Staphylococcus aureus SAOUHSC_02280 (tRNA threonylcarbamoyladenosine biosynthesis protein TsaE)

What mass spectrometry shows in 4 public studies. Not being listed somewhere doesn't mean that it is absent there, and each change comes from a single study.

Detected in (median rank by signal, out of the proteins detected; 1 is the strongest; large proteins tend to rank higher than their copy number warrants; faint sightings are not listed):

  cultured cells [rank 1000 of 1500 (3 studies, 970 to 1100)]

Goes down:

  Staphylococcus aureus cultures exposed to acidic DMEM; stp deletion vs wild type: 1.8x (n=4)
  ciprofloxacin-resistant Staphylococcus aureus (strain NCTC 8325 background); A549 cell infection environment vs TSB medium: 1.5x (n=3)